## Yersinia pestis ureG (Urease accessory protein UreG) [P69992]

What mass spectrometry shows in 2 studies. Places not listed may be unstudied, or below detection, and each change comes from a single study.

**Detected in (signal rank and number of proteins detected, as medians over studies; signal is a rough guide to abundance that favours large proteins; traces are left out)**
* cultured cells	no. 250 of 1600 (1 study)

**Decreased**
* Yersinia pestis KIM10+ grown in LB broth at 21 °C to mid-exponential phase; hdfR deletion vs wild type, grown at 21 °C: 1.6x (n=5)
* Yersinia pestis KIM10+ grown in LB broth at 37 °C to mid-exponential phase; hdfR deletion vs wild type, grown at 37 °C: 3.2x (n=5)